**TNNI2, Troponin I2, fast skeletal type, Bos taurus**

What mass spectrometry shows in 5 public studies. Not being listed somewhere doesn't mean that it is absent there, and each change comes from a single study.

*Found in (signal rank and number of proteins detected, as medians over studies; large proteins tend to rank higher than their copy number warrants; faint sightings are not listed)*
skeletal muscle  #26 of 580 (2 studies, 16 to 35)
longissimus thoracis muscle  #38 of 600 (1 study)
myoblasts  #310 of 4800 (1 study)
foodcrust  #140 of 230 (1 study)

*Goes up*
conventional differentiation medium vs undifferentiated myoblasts in myoblast medium, in primary bovine myoblast lines derived from skeletal muscle and expanded in culture: 2.4-fold (n=2)